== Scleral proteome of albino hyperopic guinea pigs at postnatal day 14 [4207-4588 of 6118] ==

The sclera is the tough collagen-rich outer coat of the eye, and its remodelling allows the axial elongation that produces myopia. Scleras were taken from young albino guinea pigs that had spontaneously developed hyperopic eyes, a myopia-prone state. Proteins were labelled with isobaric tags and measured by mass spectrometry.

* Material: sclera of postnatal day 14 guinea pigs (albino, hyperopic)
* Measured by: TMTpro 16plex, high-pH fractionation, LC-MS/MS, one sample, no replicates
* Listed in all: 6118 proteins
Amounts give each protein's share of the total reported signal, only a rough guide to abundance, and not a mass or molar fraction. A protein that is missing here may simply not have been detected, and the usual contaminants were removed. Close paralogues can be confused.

gene	name	share (ppm)
Ncs1	Uncharacterized protein	26
CHPF2	Hexosyltransferase	26
SLC7A10	Uncharacterized protein	26
TSPAN7	Tetraspanin	26
Zfx	Uncharacterized protein	26
CCPG1	Uncharacterized protein	26
MVK	Mevalonate kinase	26
ME3	Malic enzyme	26
LOC100716840	AA_TRNA_LIGASE_II domain-containing protein	26
GRK1	G protein-coupled receptor kinase	26
SRP19	Uncharacterized protein	26
PIP4K2A	PIPK domain-containing protein	26
ADAR	Uncharacterized protein	26
CDKN2AIP	Uncharacterized protein	26
LBH	Protein LBH	26
PPIL4	Peptidyl-prolyl cis-trans isomerase	25
MCC	Uncharacterized protein	25
SYNE3	KASH domain-containing protein	25
GFER	Sulfhydryl oxidase	25
CAMK1D	Calcium/calmodulin dependent protein kinase ID	25
RCOR1	REST corepressor 1	25
TUBB4A	Tubulin beta chain	25
NIFK	RRM domain-containing protein	25
FADD	FAS-associated death domain protein	25
NTMT1	Uncharacterized protein	25
C2orf49	Uncharacterized protein	25
GALNT10	Polypeptide N-acetylgalactosaminyltransferase	25
SLC12A7	Uncharacterized protein	25
Vps33b	Uncharacterized protein	25
MRPS9	Uncharacterized protein	25
SDC4	Syndecan	25
ZBTB47	Zinc finger and BTB domain containing 47	25
ATXN3	Josephin domain-containing protein	25
CADM3	Uncharacterized protein	25
USP28	USP domain-containing protein	25
ARMH3	DUF1741 domain-containing protein	25
APOBEC2	CMP/dCMP-type deaminase domain-containing protein	25
TMEM38B	Uncharacterized protein	25
MLST8	WD_REPEATS_REGION domain-containing protein	25
KIF1A	Uncharacterized protein	25
PGM2L1	Uncharacterized protein	25
LLPH	Uncharacterized protein	25
ZNF428	C2H2-type domain-containing protein	25
PTGES2	Glutaredoxin domain-containing protein	25
HSPA14	Uncharacterized protein	25
CDH2	Cadherin 2	25
PTCD3	Uncharacterized protein	25
SYK	Tyrosine-protein kinase	25
DSG2	Uncharacterized protein	25
COX7B	Uncharacterized protein	25
RDH14	Uncharacterized protein	25
MPP7	Uncharacterized protein	25
ZMYND11	Uncharacterized protein	25
NOL9	CLP1_P domain-containing protein	25
TMLHE	Uncharacterized protein	25
TAPBP	TAP binding protein	25
Rplp1	Uncharacterized protein	25
TAGLN3	Transgelin	25
DTX3L	RING-type domain-containing protein	25
CLPP	ATP-dependent Clp protease proteolytic subunit	25
HDAC3	Histone deacetylase	25
PPP2R5C	Serine/threonine-protein phosphatase 2A 56 kDa regulatory subunit	25
PTRHD1	Uncharacterized protein	24
ELP2	Uncharacterized protein	24
Foxp1	Fork-head domain-containing protein	24
COA4	CHCH domain-containing protein	24
Pex5	TPR_REGION domain-containing protein	24
STK10	Protein kinase domain-containing protein	24
PIK3C3	Phosphatidylinositol 3-kinase catalytic subunit type 3	24
CNOT10	Uncharacterized protein	24
DNAJC2	Uncharacterized protein	24
SYNJ1	Uncharacterized protein	24
SDC3	Syndecan	24
INSR	Tyrosine-protein kinase receptor	24
COL4A5	Collagen IV NC1 domain-containing protein	24
Brcc3	MPN domain-containing protein	24
XPO4	Uncharacterized protein	24
CERS2	Uncharacterized protein	24
Alg9	Mannosyltransferase	24
HCFC2	Host cell factor C2	24
Kiaa1671	Tankyrase_bdg_C domain-containing protein	24
Rab11fip1	Uncharacterized protein	24
TENM4	Uncharacterized protein	24
NRCAM	Uncharacterized protein	24
TAP1	Uncharacterized protein	24
YTHDC1	YTH domain-containing protein	24
CFAP36	ARL2_Bind_BART domain-containing protein	24
OTULIN	Uncharacterized protein	24
Sirpa	Ig-like domain-containing protein	24
HFE	Ig-like domain-containing protein	24
CMPK2	Thymidylate_kin domain-containing protein	24
TRAFD1	Uncharacterized protein	24
TRMT1L	C2H2-type domain-containing protein	24
TIMM21	Uncharacterized protein	24
RB1CC1	ATG11 domain-containing protein	24
MKRN2	Uncharacterized protein	24
CMC4	Uncharacterized protein	24
NAPB	Uncharacterized protein	24
PRUNE2	CRAL-TRIO domain-containing protein	24
SIK3	Uncharacterized protein	24
F3	Tissue factor	24
ZNF330	Uncharacterized protein	24
LOC100732008	PKS_ER domain-containing protein	24
STX3	t-SNARE coiled-coil homology domain-containing protein	24
MTSS1L	MTSS1L, I-BAR domain containing	24
EHBP1	Uncharacterized protein	24
G6PC2	acidPPc domain-containing protein	24
CDKN2C	ANK_REP_REGION domain-containing protein	24
FAM20B	Fam20C domain-containing protein	24
SIRT1	Deacetylase sirtuin-type domain-containing protein	24
MOSPD2	Uncharacterized protein	23
CRISPLD1	Uncharacterized protein	23
DOHH	Deoxyhypusine hydroxylase	23
HMGXB4	HMG box domain-containing protein	23
ARAF	Uncharacterized protein	23
PDCD11	Uncharacterized protein	23
RFC3	Uncharacterized protein	23
KCTD10	BTB domain-containing protein	23
RNF185	RING-type domain-containing protein	23
ATL1	GB1/RHD3-type G domain-containing protein	23
IFT74	Uncharacterized protein	23
SELENOS	Uncharacterized protein	23
SLC39A6	Uncharacterized protein	23
Rbm27	C3H1-type domain-containing protein	23
MYL10	Uncharacterized protein	23
EDNRB	G_PROTEIN_RECEP_F1_2 domain-containing protein	23
THTPA	CYTH domain-containing protein	23
CTTNBP2NL	CortBP2 domain-containing protein	23
KRT5	IF rod domain-containing protein	23
MRPS6	Mitochondrial ribosomal protein S6	23
PHIP	Uncharacterized protein	23
VMAC	Uncharacterized protein	23
UQCC2	Uncharacterized protein	23
OSGEP	Probable tRNA N6-adenosine threonylcarbamoyltransferase	23
CCDC43	Uncharacterized protein	23
MLANA	Uncharacterized protein	23
RBM6	Uncharacterized protein	23
Atp6v1g2	V-type proton ATPase subunit G	23
WAPL	WAPL domain-containing protein	23
H0VHS7	Core-binding factor subunit beta	23
RYBP	RanBP2-type domain-containing protein	23
STXBP2	Uncharacterized protein	23
APOA4	Uncharacterized protein	23
WDFY2	Uncharacterized protein	23
DIDO1	Uncharacterized protein	23
HDDC2	HD domain-containing protein	23
MEGF6	Uncharacterized protein	23
OTUD7B	Uncharacterized protein	23
ARID1B	ARID domain-containing protein	23
RPRD2	CID domain-containing protein	23
PXK	PX domain containing serine/threonine kinase like	23
EHMT2	Uncharacterized protein	23
SH3PXD2A	Uncharacterized protein	23
B3GALT6	Hexosyltransferase	23
SMIM7	Uncharacterized protein	23
A0A286Y3U5	Aldedh domain-containing protein	23
RTN4IP1	PKS_ER domain-containing protein	23
SLC16A7	MFS domain-containing protein	23
Cdk9	Protein kinase domain-containing protein	23
DPH5	TP_methylase domain-containing protein	23
MINDY2	MINDY_DUB domain-containing protein	23
MOCOS	Molybdenum cofactor sulfurase	23
GALNT7	Polypeptide N-acetylgalactosaminyltransferase	22
CCNYL1	CYCLIN domain-containing protein	22
SYF2	Uncharacterized protein	22
NISCH	PX domain-containing protein	22
PPM1L	PPM-type phosphatase domain-containing protein	22
JUND	BZIP domain-containing protein	22
CTDSP1	FCP1 homology domain-containing protein	22
AGAP3	ArfGAP with GTPase domain, ankyrin repeat and PH domain 3	22
STK4	Uncharacterized protein	22
CKS1B	Cyclin-dependent kinases regulatory subunit	22
ARPP19	Uncharacterized protein	22
LOC100713989	Complex I assembly factor ACAD9, mitochondrial	22
ASPSCR1	UBX domain-containing protein	22
GPAA1	Uncharacterized protein	22
LGALS2	Galectin	22
OXSM	3-oxoacyl-[acyl-carrier-protein] synthase, mitochondrial	22
PRKCI	Protein kinase C	22
NAA35	Uncharacterized protein	22
Txnrd2	Uncharacterized protein	22
Xaf1	XAF1_C domain-containing protein	22
MTR	Methionine synthase	22
OTUD4	OTU domain-containing protein	22
PYCARD	Uncharacterized protein	22
IFT22	Uncharacterized protein	22
EXOC3L2	Uncharacterized protein	22
GUCY1A1	Guanylate cyclase domain-containing protein	22
SAMD4A	SAM domain-containing protein	22
PIP5K1C	PIPK domain-containing protein	22
GFM1	Elongation factor G, mitochondrial	22
SMAD3	Mothers against decapentaplegic homolog	22
NGLY1	PAW domain-containing protein	22
ARMC1	Armadillo repeat-containing protein 1	22
DKK2	Dickkopf_N domain-containing protein	22
TNPO3	Xpo1 domain-containing protein	22
MIER1	Uncharacterized protein	22
SLC7A5	Uncharacterized protein	22
BCAT1	Branched-chain-amino-acid aminotransferase	22
SH3BP4	Uncharacterized protein	22
VPS41	Vacuolar protein sorting-associated protein 41 homolog	22
BET1	t-SNARE coiled-coil homology domain-containing protein	22
ESAM	Uncharacterized protein	22
FAIM	Fas apoptotic inhibitory molecule	22
WASHC3	Uncharacterized protein	22
NELFB	Uncharacterized protein	21
WRNIP1	AAA domain-containing protein	21
RPS6KA5	Ribosomal protein S6 kinase	21
SYTL4	Uncharacterized protein	21
SETDB1	Histone-lysine N-methyltransferase	21
IRS1	Uncharacterized protein	21
ATF7IP	Fibronectin type-III domain-containing protein	21
CD82	Tetraspanin	21
MGST2	Uncharacterized protein	21
GON7	Uncharacterized protein	21
CDC16	TPR_REGION domain-containing protein	21
SLC4A1AP	FHA domain-containing protein	21
TMA7	Translation machinery associated 7 homolog	21
WDR33	WD_REPEATS_REGION domain-containing protein	21
ZNF598	RING-type domain-containing protein	21
EPHX2	AB hydrolase-1 domain-containing protein	21
TSR2	Uncharacterized protein	21
GNL3	CP-type G domain-containing protein	21
IFT20	Uncharacterized protein	21
C19orf25	Uncharacterized protein	21
TSPAN18	Tetraspanin	21
HMG20A	HMG box domain-containing protein	21
IL1R2	Uncharacterized protein	21
FARP2	Uncharacterized protein	21
TP53RK	Protein kinase domain-containing protein	21
Rnf126	RING-type domain-containing protein	21
PGGHG	Glyco_hydro_65m domain-containing protein	21
C1qtnf3	C1q domain-containing protein	21
LOC100713873	Ig-like domain-containing protein	21
DDX41	Uncharacterized protein	21
EXOSC10	HRDC domain-containing protein	21
DHRS7B	Uncharacterized protein	21
RBM42	RRM domain-containing protein	21
TOR3A	Uncharacterized protein	21
SHTN1	Uncharacterized protein	21
A0A286XIR8	Uncharacterized protein	21
SMARCA4	Uncharacterized protein	21
Tomm20	Uncharacterized protein	21
Opn1mw	G_PROTEIN_RECEP_F1_2 domain-containing protein	21
Ggt1	Uncharacterized protein	21
Gtf2e2	Transcription initiation factor IIE subunit beta	21
PAMR1	Uncharacterized protein	21
CCNY	CYCLIN domain-containing protein	21
TMEM205	DUF4149 domain-containing protein	21
OSBPL11	Oxysterol-binding protein	21
CHDH	Choline dehydrogenase	21
RRM2B	Uncharacterized protein	21
MSTO1	Uncharacterized protein	21
MAN1A1	alpha-1,2-Mannosidase	21
MINPP1	Uncharacterized protein	21
TRAM1	Translocating chain-associated membrane protein	21
ENOPH1	Enolase-phosphatase E1	21
RND3	Uncharacterized protein	21
PPIF	Peptidyl-prolyl cis-trans isomerase	21
A0A286XD70	GRIP domain-containing protein	21
MED8	Mediator of RNA polymerase II transcription subunit 8	20
Q8CH03	Cardiac troponin 2, exclusion exon 6 #2 isoform	20
KIN	Kin17_mid domain-containing protein	20
SMOC2	Uncharacterized protein	20
NR2F2	Uncharacterized protein	20
SYNJ2BP	PDZ domain-containing protein	20
TBL3	WD_REPEATS_REGION domain-containing protein	20
MRPS26	Uncharacterized protein	20
DSTYK	Protein kinase domain-containing protein	20
PPP6R1	Uncharacterized protein	20
NTM	Uncharacterized protein	20
DARS2	AA_TRNA_LIGASE_II domain-containing protein	20
ADAP1	Uncharacterized protein	20
EYA3	Eyes absent homolog	20
TAOK2	Protein kinase domain-containing protein	20
Kyat1	Aminotran_1_2 domain-containing protein	20
PHF11	PHD finger protein 11	20
CCN1	Uncharacterized protein	20
SNAP25	Synaptosomal-associated protein	20
PHAX	RNA_GG_bind domain-containing protein	20
RPA3	Uncharacterized protein	20
MYH15	Myosin heavy chain 15	20
EPS8	SH3 domain-containing protein	20
TRAPPC10	Foie-gras_1 domain-containing protein	20
B4GAT1	Uncharacterized protein	20
Snrpe	Small nuclear ribonucleoprotein E	20
GMEB2	SAND domain-containing protein	20
GNL2	Nucleolar GTP-binding protein 2	20
SOS1	Uncharacterized protein	20
LYRM7	Uncharacterized protein	20
QPCT	Peptidase_M28 domain-containing protein	20
PPP2R2D	Serine/threonine-protein phosphatase 2A 55 kDa regulatory subunit B	20
TSPAN3	Tetraspanin	20
DHX16	Uncharacterized protein	20
DDA1	DDA1 domain-containing protein	20
KCMF1	Potassium channel modulatory factor 1	20
Hpgd	Uncharacterized protein	20
ATE1	Arginyl-tRNA--protein transferase 1	20
FADS1	Cytochrome b5 heme-binding domain-containing protein	20
TBC1D5	TBC1 domain family member 5	20
SLC9B2	Na_H_Exchanger domain-containing protein	20
P2rx4	Uncharacterized protein	19
CPE	Uncharacterized protein	19
EFS	SH3 domain-containing protein	19
ELMSAN1	Mitotic deacetylase associated SANT domain protein	19
APLF	Uncharacterized protein	19
ABAT	Uncharacterized protein	19
MAN1C1	alpha-1,2-Mannosidase	19
Mrpl47	Uncharacterized protein	19
CDC42EP3	CRIB domain-containing protein	19
CETN3	Uncharacterized protein	19
RBM12B	Uncharacterized protein	19
ABCB8	Uncharacterized protein	19
ADAM9	Uncharacterized protein	19
GGA2	Uncharacterized protein	19
ZHX2	Uncharacterized protein	19
LRRC14	Uncharacterized protein	19
RABIF	RAB interacting factor	19
FILIP1L	CortBP2 domain-containing protein	19
NAT14	N-acetyltransferase domain-containing protein	19
MRPS27	Uncharacterized protein	19
JAGN1	Uncharacterized protein	19
RBMS2	Uncharacterized protein	19
NANP	Uncharacterized protein	19
PPIL2	Uncharacterized protein	19
TADA3	Uncharacterized protein	19
FGGY	Uncharacterized protein	19
ANKRD44	Ankyrin repeat domain 44	19
SELENOO	Uncharacterized protein	19
C17orf75	Uncharacterized protein	19
GRK5	G protein-coupled receptor kinase	19
KBTBD11	BTB domain-containing protein	19
ETHE1	Lactamase_B domain-containing protein	19
RBM4B	Uncharacterized protein	19
Polr2j	RNA_pol_L_2 domain-containing protein	19
TSPAN9	Tetraspanin	19
Sars2	AA_TRNA_LIGASE_II domain-containing protein	19
MYH8	Uncharacterized protein	19
VAMP4	V-SNARE coiled-coil homology domain-containing protein	19
SIDT2	Uncharacterized protein	19
SLIT3	Uncharacterized protein	19
LOC100729512	IRG-type G domain-containing protein	19
SDSL	PALP domain-containing protein	19
Sdad1	Protein SDA1	19
LOC100722818	Cytochrome P450	19
NEDD4	E3 ubiquitin-protein ligase	19
GNAZ	Uncharacterized protein	19
CNEP1R1	Uncharacterized protein	19
BBS9	Uncharacterized protein	19
EXOG	Uncharacterized protein	19
Vti1b	t-SNARE coiled-coil homology domain-containing protein	19
ARFRP1	Uncharacterized protein	19
MAPK7	Mitogen-activated protein kinase	19
LACTB2	Lactamase_B domain-containing protein	19
CNOT7	Uncharacterized protein	19
CIC	HMG box domain-containing protein	19
CD302	C-type lectin domain-containing protein	19
PAXBP1	GCFC domain-containing protein	19
Phyhd1	Uncharacterized protein	19
MICU2	Uncharacterized protein	19
FXYD1	FXYD domain containing ion transport regulator 1	19
HYAL2	Hyaluronidase	19
SIGLEC1	Uncharacterized protein	19
EPHA3	Uncharacterized protein	18
MGST1	Uncharacterized protein	18
UVRAG	C2 domain-containing protein	18
GTF2A1	Uncharacterized protein	18
Lmo7	DUF4757 domain-containing protein	18
NRM	Uncharacterized protein	18
WARS2	Uncharacterized protein	18
Cwc22	MI domain-containing protein	18
KRR1	KRR1 small subunit processome component	18
SCYL2	SCY1 like pseudokinase 2	18
PPP2CB	Serine/threonine-protein phosphatase	18
IL16	Pro-interleukin-16	18
HINT3	HIT domain-containing protein	18
LOC100735413	Guanine nucleotide-binding protein subunit gamma	18
RPP30	Uncharacterized protein	18
EPM2AIP1	Uncharacterized protein	18
MAN2A2	Alpha-mannosidase	18
TNRC6B	Uncharacterized protein	18
SUMF1	FGE-sulfatase domain-containing protein	18